## Os01g0928100 – Os01g0928100 protein in Oryza sativa

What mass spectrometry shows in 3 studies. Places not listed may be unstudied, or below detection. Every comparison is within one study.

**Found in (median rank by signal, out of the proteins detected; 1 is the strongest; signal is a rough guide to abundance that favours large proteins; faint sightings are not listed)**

* shoot (Oryza sativa with Rhizoctonia solani) | #2000 of 4300 (1 study)
* shoot | #2200 of 4300 (1 study)
* leaf | #3200 of 6800 (2 studies, 2900 to 3600)